== Trypanosoma cruzi Peptidyl-prolyl cis-trans isomerase (TCDM_00294) ==

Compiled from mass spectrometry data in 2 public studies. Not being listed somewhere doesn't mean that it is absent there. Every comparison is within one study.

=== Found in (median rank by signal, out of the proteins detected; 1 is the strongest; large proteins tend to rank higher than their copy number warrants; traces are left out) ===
- cultured cells (Trypanosoma cruzi with Rattus norvegicus) — no. 790 of 3100 (1 study)
- cultured cells — no. 2200 of 3400 (2 studies, 2200 to 2300)

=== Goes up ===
- Trypanosoma cruzi Sylvio X10 metacyclic trypomastigotes purified from culture vs Trypanosoma cruzi Sylvio X10 epimastigotes from axenic culture; metacyclic trypomastigotes vs epimastigotes: 1.4-fold (n=4)
- Trypanosoma cruzi Sylvio X10 amastigotes purified from infected H9-C2 cardiomyocyte cultures vs Trypanosoma cruzi Sylvio X10 epimastigotes from axenic culture; amastigotes vs epimastigotes: 4.8-fold (n=4)
- Trypanosoma cruzi Sylvio X10 cell culture-derived trypomastigotes from infected H9-C2 cardiomyocyte cultures vs Trypanosoma cruzi Sylvio X10 epimastigotes from axenic culture; cell-derived trypomastigotes vs epimastigotes: 3.4-fold (n=4)